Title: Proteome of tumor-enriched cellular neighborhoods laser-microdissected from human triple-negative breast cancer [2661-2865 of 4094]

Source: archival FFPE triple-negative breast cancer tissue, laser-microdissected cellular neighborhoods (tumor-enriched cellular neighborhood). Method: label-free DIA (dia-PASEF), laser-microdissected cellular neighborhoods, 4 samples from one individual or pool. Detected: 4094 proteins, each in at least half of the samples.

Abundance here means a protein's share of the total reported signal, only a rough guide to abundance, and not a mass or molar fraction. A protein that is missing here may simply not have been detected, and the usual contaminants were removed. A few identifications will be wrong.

{"Rank": 2661, "Gene": "UBE2V2", "Accession": "Q15819", "Amount (ppm)": 40, "Detected in": "3/4"}
{"Rank": 2662, "Gene": "LSG1", "Accession": "Q9H089", "Amount (ppm)": 40, "Detected in": "4/4"}
{"Rank": 2663, "Gene": "ILVBL", "Accession": "A1L0T0", "Amount (ppm)": 40, "Detected in": "4/4"}
{"Rank": 2664, "Gene": "PHKB", "Accession": "Q93100", "Amount (ppm)": 40, "Detected in": "3/4"}
{"Rank": 2665, "Gene": "PLCB3", "Accession": "Q01970", "Amount (ppm)": 40, "Detected in": "4/4"}
{"Rank": 2666, "Gene": "WASHC4", "Accession": "Q2M389", "Amount (ppm)": 40, "Detected in": "4/4"}
{"Rank": 2667, "Gene": "DDX31", "Accession": "Q9H8H2", "Amount (ppm)": 40, "Detected in": "4/4"}
{"Rank": 2668, "Gene": "TAOK3", "Accession": "Q9H2K8", "Amount (ppm)": 40, "Detected in": "4/4"}
{"Rank": 2669, "Gene": "NUP88", "Accession": "Q99567", "Amount (ppm)": 40, "Detected in": "4/4"}
{"Rank": 2670, "Gene": "THOC3", "Accession": "Q96J01", "Amount (ppm)": 40, "Detected in": "4/4"}
{"Rank": 2671, "Gene": "VPS13A", "Accession": "Q96RL7", "Amount (ppm)": 40, "Detected in": "4/4"}
{"Rank": 2672, "Gene": "UCK2", "Accession": "Q9BZX2", "Amount (ppm)": 40, "Detected in": "4/4"}
{"Rank": 2673, "Gene": "FXR2", "Accession": "P51116", "Amount (ppm)": 40, "Detected in": "4/4"}
{"Rank": 2674, "Gene": "NSDHL", "Accession": "Q15738", "Amount (ppm)": 40, "Detected in": "4/4"}
{"Rank": 2675, "Gene": "PPP6C", "Accession": "O00743", "Amount (ppm)": 40, "Detected in": "3/4"}
{"Rank": 2676, "Gene": "PRPF38A", "Accession": "Q8NAV1", "Amount (ppm)": 40, "Detected in": "4/4"}
{"Rank": 2677, "Gene": "PUS1", "Accession": "Q9Y606", "Amount (ppm)": 39, "Detected in": "4/4"}
{"Rank": 2678, "Gene": "ITPR3", "Accession": "Q14573", "Amount (ppm)": 39, "Detected in": "4/4"}
{"Rank": 2679, "Gene": "PHKG2", "Accession": "P15735", "Amount (ppm)": 39, "Detected in": "3/4"}
{"Rank": 2680, "Gene": "ARMC10", "Accession": "Q8N2F6", "Amount (ppm)": 39, "Detected in": "4/4"}
{"Rank": 2681, "Gene": "RBM15", "Accession": "Q96T37", "Amount (ppm)": 39, "Detected in": "4/4"}
{"Rank": 2682, "Gene": "COMTD1", "Accession": "Q86VU5", "Amount (ppm)": 39, "Detected in": "4/4"}
{"Rank": 2683, "Gene": "RBM28", "Accession": "Q9NW13", "Amount (ppm)": 39, "Detected in": "4/4"}
{"Rank": 2684, "Gene": "FAM114A2", "Accession": "Q9NRY5", "Amount (ppm)": 39, "Detected in": "3/4"}
{"Rank": 2685, "Gene": "NEDD4L", "Accession": "Q96PU5", "Amount (ppm)": 39, "Detected in": "4/4"}
{"Rank": 2686, "Gene": "GIT1", "Accession": "Q9Y2X7", "Amount (ppm)": 39, "Detected in": "4/4"}
{"Rank": 2687, "Gene": "IKBKG", "Accession": "Q9Y6K9", "Amount (ppm)": 39, "Detected in": "4/4"}
{"Rank": 2688, "Gene": "CMAS", "Accession": "Q8NFW8", "Amount (ppm)": 39, "Detected in": "4/4"}
{"Rank": 2689, "Gene": "BICD2", "Accession": "Q8TD16", "Amount (ppm)": 39, "Detected in": "2/4"}
{"Rank": 2690, "Gene": "AKAP1", "Accession": "Q92667", "Amount (ppm)": 39, "Detected in": "4/4"}
{"Rank": 2691, "Gene": "RRP1B", "Accession": "Q14684", "Amount (ppm)": 39, "Detected in": "4/4"}
{"Rank": 2692, "Gene": "MLH1", "Accession": "P40692", "Amount (ppm)": 39, "Detected in": "4/4"}
{"Rank": 2693, "Gene": "PIGK", "Accession": "Q92643", "Amount (ppm)": 39, "Detected in": "4/4"}
{"Rank": 2694, "Gene": "MYOF", "Accession": "Q9NZM1", "Amount (ppm)": 39, "Detected in": "4/4"}
{"Rank": 2695, "Gene": "REPS1", "Accession": "Q96D71", "Amount (ppm)": 39, "Detected in": "4/4"}
{"Rank": 2696, "Gene": "CORO7", "Accession": "P57737", "Amount (ppm)": 39, "Detected in": "4/4"}
{"Rank": 2697, "Gene": "POGZ", "Accession": "Q7Z3K3", "Amount (ppm)": 39, "Detected in": "4/4"}
{"Rank": 2698, "Gene": "POP1", "Accession": "Q99575", "Amount (ppm)": 39, "Detected in": "4/4"}
{"Rank": 2699, "Gene": "RTF1", "Accession": "Q92541", "Amount (ppm)": 39, "Detected in": "3/4"}
{"Rank": 2700, "Gene": "CASP8", "Accession": "Q14790", "Amount (ppm)": 39, "Detected in": "4/4"}
{"Rank": 2701, "Gene": "PPP2R5D", "Accession": "Q14738", "Amount (ppm)": 39, "Detected in": "4/4"}
{"Rank": 2702, "Gene": "ALOX5AP", "Accession": "P20292", "Amount (ppm)": 39, "Detected in": "2/4"}
{"Rank": 2703, "Gene": "UBA5", "Accession": "Q9GZZ9", "Amount (ppm)": 39, "Detected in": "4/4"}
{"Rank": 2704, "Gene": "SGSH", "Accession": "P51688", "Amount (ppm)": 39, "Detected in": "4/4"}
{"Rank": 2705, "Gene": "DNAJB6", "Accession": "O75190", "Amount (ppm)": 39, "Detected in": "3/4"}
{"Rank": 2706, "Gene": "LLGL1", "Accession": "Q15334", "Amount (ppm)": 39, "Detected in": "4/4"}
{"Rank": 2707, "Gene": "PPIL4", "Accession": "Q8WUA2", "Amount (ppm)": 39, "Detected in": "3/4"}
{"Rank": 2708, "Gene": "ZNF512", "Accession": "Q96ME7", "Amount (ppm)": 39, "Detected in": "3/4"}
{"Rank": 2709, "Gene": "SELENOO", "Accession": "Q9BVL4", "Amount (ppm)": 39, "Detected in": "4/4"}
{"Rank": 2710, "Gene": "SRSF9", "Accession": "Q13242", "Amount (ppm)": 39, "Detected in": "3/4"}
{"Rank": 2711, "Gene": "SNX7", "Accession": "Q9UNH6", "Amount (ppm)": 38, "Detected in": "4/4"}
{"Rank": 2712, "Gene": "SMC2", "Accession": "O95347", "Amount (ppm)": 38, "Detected in": "3/4"}
{"Rank": 2713, "Gene": "CCDC22", "Accession": "O60826", "Amount (ppm)": 38, "Detected in": "4/4"}
{"Rank": 2714, "Gene": "RELCH", "Accession": "Q9P260", "Amount (ppm)": 38, "Detected in": "4/4"}
{"Rank": 2715, "Gene": "C2", "Accession": "P06681", "Amount (ppm)": 38, "Detected in": "4/4"}
{"Rank": 2716, "Gene": "XPNPEP1", "Accession": "Q9NQW7", "Amount (ppm)": 38, "Detected in": "4/4"}
{"Rank": 2717, "Gene": "NECAP2", "Accession": "Q9NVZ3", "Amount (ppm)": 38, "Detected in": "4/4"}
{"Rank": 2718, "Gene": "RAP1GDS1", "Accession": "P52306", "Amount (ppm)": 38, "Detected in": "4/4"}
{"Rank": 2719, "Gene": "TAX1BP3", "Accession": "O14907", "Amount (ppm)": 38, "Detected in": "3/4"}
{"Rank": 2720, "Gene": "NUB1", "Accession": "Q9Y5A7", "Amount (ppm)": 38, "Detected in": "4/4"}
{"Rank": 2721, "Gene": "PRUNE1", "Accession": "Q86TP1", "Amount (ppm)": 38, "Detected in": "4/4"}
{"Rank": 2722, "Gene": "NIF3L1", "Accession": "Q9GZT8", "Amount (ppm)": 38, "Detected in": "4/4"}
{"Rank": 2723, "Gene": "ACSF3", "Accession": "Q4G176", "Amount (ppm)": 38, "Detected in": "4/4"}
{"Rank": 2724, "Gene": "TRAM1", "Accession": "Q15629", "Amount (ppm)": 38, "Detected in": "4/4"}
{"Rank": 2725, "Gene": "IGHV4-61/IGHV4-39/IGHV4-59/…", "Accession": "A0A0C4DH41", "Amount (ppm)": 38, "Detected in": "2/4"}
{"Rank": 2726, "Gene": "RNF40", "Accession": "O75150", "Amount (ppm)": 38, "Detected in": "4/4"}
{"Rank": 2727, "Gene": "NDUFA9", "Accession": "Q16795", "Amount (ppm)": 38, "Detected in": "4/4"}
{"Rank": 2728, "Gene": "PIH1D1", "Accession": "Q9NWS0", "Amount (ppm)": 38, "Detected in": "3/4"}
{"Rank": 2729, "Gene": "SMARCB1", "Accession": "Q12824", "Amount (ppm)": 38, "Detected in": "4/4"}
{"Rank": 2730, "Gene": "SVIL", "Accession": "O95425", "Amount (ppm)": 38, "Detected in": "4/4"}
{"Rank": 2731, "Gene": "NDUFAF3", "Accession": "Q9BU61", "Amount (ppm)": 38, "Detected in": "3/4"}
{"Rank": 2732, "Gene": "RPAP3", "Accession": "Q9H6T3", "Amount (ppm)": 38, "Detected in": "4/4"}
{"Rank": 2733, "Gene": "CWC22", "Accession": "Q9HCG8", "Amount (ppm)": 38, "Detected in": "4/4"}
{"Rank": 2734, "Gene": "IFT25", "Accession": "Q9Y547", "Amount (ppm)": 38, "Detected in": "4/4"}
{"Rank": 2735, "Gene": "POLD2", "Accession": "P49005", "Amount (ppm)": 38, "Detected in": "4/4"}
{"Rank": 2736, "Gene": "TNS1", "Accession": "Q9HBL0", "Amount (ppm)": 38, "Detected in": "4/4"}
{"Rank": 2737, "Gene": "ACSL5", "Accession": "Q9ULC5", "Amount (ppm)": 37, "Detected in": "3/4"}
{"Rank": 2738, "Gene": "PPFIA1", "Accession": "Q13136", "Amount (ppm)": 37, "Detected in": "4/4"}
{"Rank": 2739, "Gene": "HNRNPH2", "Accession": "P55795", "Amount (ppm)": 37, "Detected in": "4/4"}
{"Rank": 2740, "Gene": "CNOT9", "Accession": "Q92600", "Amount (ppm)": 37, "Detected in": "4/4"}
{"Rank": 2741, "Gene": "AHCTF1", "Accession": "Q8WYP5", "Amount (ppm)": 37, "Detected in": "4/4"}
{"Rank": 2742, "Gene": "RNMT", "Accession": "O43148", "Amount (ppm)": 37, "Detected in": "4/4"}
{"Rank": 2743, "Gene": "FTO", "Accession": "Q9C0B1", "Amount (ppm)": 37, "Detected in": "4/4"}
{"Rank": 2744, "Gene": "PANK4", "Accession": "Q9NVE7", "Amount (ppm)": 37, "Detected in": "4/4"}
{"Rank": 2745, "Gene": "WDR91", "Accession": "A4D1P6", "Amount (ppm)": 37, "Detected in": "4/4"}
{"Rank": 2746, "Gene": "SCGB1D1", "Accession": "O95968", "Amount (ppm)": 37, "Detected in": "3/4"}
{"Rank": 2747, "Gene": "FAM98B", "Accession": "Q52LJ0", "Amount (ppm)": 37, "Detected in": "4/4"}
{"Rank": 2748, "Gene": "ARID1A", "Accession": "O14497", "Amount (ppm)": 37, "Detected in": "3/4"}
{"Rank": 2749, "Gene": "IRAK1", "Accession": "P51617", "Amount (ppm)": 37, "Detected in": "4/4"}
{"Rank": 2750, "Gene": "IRGQ", "Accession": "Q8WZA9", "Amount (ppm)": 37, "Detected in": "3/4"}
{"Rank": 2751, "Gene": "BASP1", "Accession": "P80723", "Amount (ppm)": 37, "Detected in": "3/4"}
{"Rank": 2752, "Gene": "MAP3K4", "Accession": "Q9Y6R4", "Amount (ppm)": 37, "Detected in": "4/4"}
{"Rank": 2753, "Gene": "JMJD6", "Accession": "Q6NYC1", "Amount (ppm)": 37, "Detected in": "4/4"}
{"Rank": 2754, "Gene": "CHSY1", "Accession": "Q86X52", "Amount (ppm)": 37, "Detected in": "4/4"}
{"Rank": 2755, "Gene": "CYP4F3", "Accession": "Q08477", "Amount (ppm)": 37, "Detected in": "2/4"}
{"Rank": 2756, "Gene": "NBN", "Accession": "O60934", "Amount (ppm)": 37, "Detected in": "4/4"}
{"Rank": 2757, "Gene": "CLCN7", "Accession": "P51798", "Amount (ppm)": 37, "Detected in": "3/4"}
{"Rank": 2758, "Gene": "PARN", "Accession": "O95453", "Amount (ppm)": 37, "Detected in": "4/4"}
{"Rank": 2759, "Gene": "ACOT9", "Accession": "Q9Y305", "Amount (ppm)": 37, "Detected in": "3/4"}
{"Rank": 2760, "Gene": "POLR1E", "Accession": "Q9GZS1", "Amount (ppm)": 37, "Detected in": "3/4"}
{"Rank": 2761, "Gene": "HERC4", "Accession": "Q5GLZ8", "Amount (ppm)": 37, "Detected in": "4/4"}
{"Rank": 2762, "Gene": "LDAH", "Accession": "Q9H6V9", "Amount (ppm)": 37, "Detected in": "4/4"}
{"Rank": 2763, "Gene": "PAPOLA", "Accession": "P51003", "Amount (ppm)": 37, "Detected in": "4/4"}
{"Rank": 2764, "Gene": "ACYP1", "Accession": "P07311", "Amount (ppm)": 37, "Detected in": "4/4"}
{"Rank": 2765, "Gene": "NELFA", "Accession": "Q9H3P2", "Amount (ppm)": 37, "Detected in": "4/4"}
{"Rank": 2766, "Gene": "RBM26", "Accession": "Q5T8P6", "Amount (ppm)": 37, "Detected in": "4/4"}
{"Rank": 2767, "Gene": "GIT2", "Accession": "Q14161", "Amount (ppm)": 37, "Detected in": "4/4"}
{"Rank": 2768, "Gene": "VPS52", "Accession": "Q8N1B4", "Amount (ppm)": 37, "Detected in": "4/4"}
{"Rank": 2769, "Gene": "ARIH1", "Accession": "Q9Y4X5", "Amount (ppm)": 37, "Detected in": "3/4"}
{"Rank": 2770, "Gene": "GNL2", "Accession": "Q13823", "Amount (ppm)": 37, "Detected in": "4/4"}
{"Rank": 2771, "Gene": "SYVN1", "Accession": "Q86TM6", "Amount (ppm)": 37, "Detected in": "3/4"}
{"Rank": 2772, "Gene": "VPS33B", "Accession": "Q9H267", "Amount (ppm)": 37, "Detected in": "4/4"}
{"Rank": 2773, "Gene": "DPYD", "Accession": "Q12882", "Amount (ppm)": 37, "Detected in": "4/4"}
{"Rank": 2774, "Gene": "CD14", "Accession": "P08571", "Amount (ppm)": 37, "Detected in": "4/4"}
{"Rank": 2775, "Gene": "WNK1", "Accession": "Q9H4A3", "Amount (ppm)": 37, "Detected in": "3/4"}
{"Rank": 2776, "Gene": "ACP2", "Accession": "P11117", "Amount (ppm)": 36, "Detected in": "4/4"}
{"Rank": 2777, "Gene": "RCL1", "Accession": "Q9Y2P8", "Amount (ppm)": 36, "Detected in": "4/4"}
{"Rank": 2778, "Gene": "MPRIP", "Accession": "Q6WCQ1", "Amount (ppm)": 36, "Detected in": "4/4"}
{"Rank": 2779, "Gene": "USP18", "Accession": "Q9UMW8", "Amount (ppm)": 36, "Detected in": "4/4"}
{"Rank": 2780, "Gene": "NEMF", "Accession": "O60524", "Amount (ppm)": 36, "Detected in": "4/4"}
{"Rank": 2781, "Gene": "TNFAIP2", "Accession": "Q03169", "Amount (ppm)": 36, "Detected in": "4/4"}
{"Rank": 2782, "Gene": "PLRG1", "Accession": "O43660", "Amount (ppm)": 36, "Detected in": "4/4"}
{"Rank": 2783, "Gene": "WDR44", "Accession": "Q5JSH3", "Amount (ppm)": 36, "Detected in": "3/4"}
{"Rank": 2784, "Gene": "NOL6", "Accession": "Q9H6R4", "Amount (ppm)": 36, "Detected in": "4/4"}
{"Rank": 2785, "Gene": "HDAC1", "Accession": "Q13547", "Amount (ppm)": 36, "Detected in": "3/4"}
{"Rank": 2786, "Gene": "REXO2", "Accession": "Q9Y3B8", "Amount (ppm)": 36, "Detected in": "4/4"}
{"Rank": 2787, "Gene": "INTS12", "Accession": "Q96CB8", "Amount (ppm)": 36, "Detected in": "4/4"}
{"Rank": 2788, "Gene": "POLR2C", "Accession": "P19387", "Amount (ppm)": 36, "Detected in": "4/4"}
{"Rank": 2789, "Gene": "STAM", "Accession": "Q92783", "Amount (ppm)": 36, "Detected in": "4/4"}
{"Rank": 2790, "Gene": "GTPBP1", "Accession": "O00178", "Amount (ppm)": 36, "Detected in": "4/4"}
{"Rank": 2791, "Gene": "THYN1", "Accession": "Q9P016", "Amount (ppm)": 36, "Detected in": "4/4"}
{"Rank": 2792, "Gene": "BPHL", "Accession": "Q86WA6", "Amount (ppm)": 36, "Detected in": "4/4"}
{"Rank": 2793, "Gene": "IGFALS", "Accession": "P35858", "Amount (ppm)": 36, "Detected in": "4/4"}
{"Rank": 2794, "Gene": "CHD1L", "Accession": "Q86WJ1", "Amount (ppm)": 36, "Detected in": "4/4"}
{"Rank": 2795, "Gene": "PIK3C3", "Accession": "Q8NEB9", "Amount (ppm)": 36, "Detected in": "4/4"}
{"Rank": 2796, "Gene": "SLC12A9", "Accession": "Q9BXP2", "Amount (ppm)": 36, "Detected in": "4/4"}
{"Rank": 2797, "Gene": "ITSN1", "Accession": "Q15811", "Amount (ppm)": 36, "Detected in": "3/4"}
{"Rank": 2798, "Gene": "BANF1", "Accession": "O75531", "Amount (ppm)": 36, "Detected in": "4/4"}
{"Rank": 2799, "Gene": "PPM1F", "Accession": "P49593", "Amount (ppm)": 36, "Detected in": "3/4"}
{"Rank": 2800, "Gene": "PCYOX1L", "Accession": "Q8NBM8", "Amount (ppm)": 36, "Detected in": "4/4"}
{"Rank": 2801, "Gene": "RPS17", "Accession": "P08708", "Amount (ppm)": 36, "Detected in": "4/4"}
{"Rank": 2802, "Gene": "MEPCE", "Accession": "Q7L2J0", "Amount (ppm)": 36, "Detected in": "3/4"}
{"Rank": 2803, "Gene": "SEPTIN5", "Accession": "Q99719", "Amount (ppm)": 36, "Detected in": "3/4"}
{"Rank": 2804, "Gene": "PLXDC2", "Accession": "Q6UX71", "Amount (ppm)": 36, "Detected in": "3/4"}
{"Rank": 2805, "Gene": "SDSL", "Accession": "Q96GA7", "Amount (ppm)": 36, "Detected in": "4/4"}
{"Rank": 2806, "Gene": "VPS51", "Accession": "Q9UID3", "Amount (ppm)": 35, "Detected in": "4/4"}
{"Rank": 2807, "Gene": "SIN3A", "Accession": "Q96ST3", "Amount (ppm)": 35, "Detected in": "4/4"}
{"Rank": 2808, "Gene": "TXNRD1", "Accession": "Q16881", "Amount (ppm)": 35, "Detected in": "4/4"}
{"Rank": 2809, "Gene": "LAMTOR2", "Accession": "Q9Y2Q5", "Amount (ppm)": 35, "Detected in": "4/4"}
{"Rank": 2810, "Gene": "DOCK7", "Accession": "Q96N67", "Amount (ppm)": 35, "Detected in": "4/4"}
{"Rank": 2811, "Gene": "ZFR", "Accession": "Q96KR1", "Amount (ppm)": 35, "Detected in": "4/4"}
{"Rank": 2812, "Gene": "DPF2", "Accession": "Q92785", "Amount (ppm)": 35, "Detected in": "4/4"}
{"Rank": 2813, "Gene": "KRR1", "Accession": "Q13601", "Amount (ppm)": 35, "Detected in": "4/4"}
{"Rank": 2814, "Gene": "FKBP1A", "Accession": "P62942", "Amount (ppm)": 35, "Detected in": "3/4"}
{"Rank": 2815, "Gene": "FAHD2A", "Accession": "Q96GK7", "Amount (ppm)": 35, "Detected in": "4/4"}
{"Rank": 2816, "Gene": "DCUN1D1", "Accession": "Q96GG9", "Amount (ppm)": 35, "Detected in": "3/4"}
{"Rank": 2817, "Gene": "PSME3IP1", "Accession": "Q9GZU8", "Amount (ppm)": 35, "Detected in": "4/4"}
{"Rank": 2818, "Gene": "MT-ND5", "Accession": "P03915", "Amount (ppm)": 35, "Detected in": "4/4"}
{"Rank": 2819, "Gene": "DDX59", "Accession": "Q5T1V6", "Amount (ppm)": 35, "Detected in": "4/4"}
{"Rank": 2820, "Gene": "PPP4R3A", "Accession": "Q6IN85", "Amount (ppm)": 35, "Detected in": "4/4"}
{"Rank": 2821, "Gene": "DMAP1", "Accession": "Q9NPF5", "Amount (ppm)": 35, "Detected in": "3/4"}
{"Rank": 2822, "Gene": "GTF3C3", "Accession": "Q9Y5Q9", "Amount (ppm)": 35, "Detected in": "4/4"}
{"Rank": 2823, "Gene": "TSR1", "Accession": "Q2NL82", "Amount (ppm)": 35, "Detected in": "4/4"}
{"Rank": 2824, "Gene": "GLRX", "Accession": "P35754", "Amount (ppm)": 35, "Detected in": "4/4"}
{"Rank": 2825, "Gene": "NUDT3", "Accession": "O95989", "Amount (ppm)": 35, "Detected in": "3/4"}
{"Rank": 2826, "Gene": "RNF220", "Accession": "Q5VTB9", "Amount (ppm)": 35, "Detected in": "3/4"}
{"Rank": 2827, "Gene": "APOL1", "Accession": "O14791", "Amount (ppm)": 35, "Detected in": "3/4"}
{"Rank": 2828, "Gene": "HOOK3", "Accession": "Q86VS8", "Amount (ppm)": 35, "Detected in": "4/4"}
{"Rank": 2829, "Gene": "REL", "Accession": "Q04864", "Amount (ppm)": 35, "Detected in": "4/4"}
{"Rank": 2830, "Gene": "SH3BP1", "Accession": "Q9Y3L3", "Amount (ppm)": 35, "Detected in": "4/4"}
{"Rank": 2831, "Gene": "NOL10", "Accession": "Q9BSC4", "Amount (ppm)": 35, "Detected in": "4/4"}
{"Rank": 2832, "Gene": "URI1", "Accession": "O94763", "Amount (ppm)": 35, "Detected in": "3/4"}
{"Rank": 2833, "Gene": "NMNAT1", "Accession": "Q9HAN9", "Amount (ppm)": 35, "Detected in": "4/4"}
{"Rank": 2834, "Gene": "LCMT1", "Accession": "Q9UIC8", "Amount (ppm)": 35, "Detected in": "3/4"}
{"Rank": 2835, "Gene": "EXOC3", "Accession": "O60645", "Amount (ppm)": 35, "Detected in": "4/4"}
{"Rank": 2836, "Gene": "CC2D1A", "Accession": "Q6P1N0", "Amount (ppm)": 35, "Detected in": "4/4"}
{"Rank": 2837, "Gene": "TCAF1", "Accession": "Q9Y4C2", "Amount (ppm)": 35, "Detected in": "4/4"}
{"Rank": 2838, "Gene": "ZNF579", "Accession": "Q8NAF0", "Amount (ppm)": 35, "Detected in": "3/4"}
{"Rank": 2839, "Gene": "CAVIN1", "Accession": "Q6NZI2", "Amount (ppm)": 35, "Detected in": "4/4"}
{"Rank": 2840, "Gene": "PAXBP1", "Accession": "Q9Y5B6", "Amount (ppm)": 35, "Detected in": "3/4"}
{"Rank": 2841, "Gene": "NADK2", "Accession": "Q4G0N4", "Amount (ppm)": 35, "Detected in": "4/4"}
{"Rank": 2842, "Gene": "IMP3", "Accession": "Q9NV31", "Amount (ppm)": 35, "Detected in": "4/4"}
{"Rank": 2843, "Gene": "CHD2", "Accession": "O14647", "Amount (ppm)": 35, "Detected in": "4/4"}
{"Rank": 2844, "Gene": "RETSAT", "Accession": "Q6NUM9", "Amount (ppm)": 35, "Detected in": "4/4"}
{"Rank": 2845, "Gene": "IFT27", "Accession": "Q9BW83", "Amount (ppm)": 34, "Detected in": "4/4"}
{"Rank": 2846, "Gene": "TMLHE", "Accession": "Q9NVH6", "Amount (ppm)": 34, "Detected in": "4/4"}
{"Rank": 2847, "Gene": "COA7", "Accession": "Q96BR5", "Amount (ppm)": 34, "Detected in": "4/4"}
{"Rank": 2848, "Gene": "TMX2", "Accession": "Q9Y320", "Amount (ppm)": 34, "Detected in": "4/4"}
{"Rank": 2849, "Gene": "TMEM263", "Accession": "Q8WUH6", "Amount (ppm)": 34, "Detected in": "3/4"}
{"Rank": 2850, "Gene": "PYCR3", "Accession": "Q53H96", "Amount (ppm)": 34, "Detected in": "3/4"}
{"Rank": 2851, "Gene": "RBM12B", "Accession": "Q8IXT5", "Amount (ppm)": 34, "Detected in": "4/4"}
{"Rank": 2852, "Gene": "VPS35L", "Accession": "Q7Z3J2", "Amount (ppm)": 34, "Detected in": "4/4"}
{"Rank": 2853, "Gene": "VPS11", "Accession": "Q9H270", "Amount (ppm)": 34, "Detected in": "4/4"}
{"Rank": 2854, "Gene": "PDS5A", "Accession": "Q29RF7", "Amount (ppm)": 34, "Detected in": "4/4"}
{"Rank": 2855, "Gene": "CTPS2", "Accession": "Q9NRF8", "Amount (ppm)": 34, "Detected in": "4/4"}
{"Rank": 2856, "Gene": "MRPL44", "Accession": "Q9H9J2", "Amount (ppm)": 34, "Detected in": "3/4"}
{"Rank": 2857, "Gene": "PITPNM1", "Accession": "O00562", "Amount (ppm)": 34, "Detected in": "4/4"}
{"Rank": 2858, "Gene": "TIMM29", "Accession": "Q9BSF4", "Amount (ppm)": 34, "Detected in": "4/4"}
{"Rank": 2859, "Gene": "VAMP7", "Accession": "P51809", "Amount (ppm)": 34, "Detected in": "4/4"}
{"Rank": 2860, "Gene": "WDR5", "Accession": "P61964", "Amount (ppm)": 34, "Detected in": "4/4"}
{"Rank": 2861, "Gene": "FAM91A1", "Accession": "Q658Y4", "Amount (ppm)": 34, "Detected in": "4/4"}
{"Rank": 2862, "Gene": "YIPF6", "Accession": "Q96EC8", "Amount (ppm)": 34, "Detected in": "3/4"}
{"Rank": 2863, "Gene": "WDR82", "Accession": "Q6UXN9", "Amount (ppm)": 34, "Detected in": "4/4"}
{"Rank": 2864, "Gene": "KDM2A", "Accession": "Q9Y2K7", "Amount (ppm)": 34, "Detected in": "4/4"}
{"Rank": 2865, "Gene": "ABRAXAS2", "Accession": "Q15018", "Amount (ppm)": 34, "Detected in": "4/4"}